== Pcsk9, Proprotein convertase subtilisin/kexin type 9, Rattus norvegicus ==

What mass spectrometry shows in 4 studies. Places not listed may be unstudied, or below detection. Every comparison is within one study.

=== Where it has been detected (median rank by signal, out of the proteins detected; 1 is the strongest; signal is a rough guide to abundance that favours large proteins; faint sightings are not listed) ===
* blood serum — no. 250 of 660 (2 studies, 75 to 430)

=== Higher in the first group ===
* lung tissue of rats | 6 h after oleic acid vs before treatment | 2.8× (n=3)

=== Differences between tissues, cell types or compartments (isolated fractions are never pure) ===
* femoral bone tissue of rats | defect callus with scaffold vs contralateral bone, non-diabetic rats, 21 days | 3.5× lower (n=4)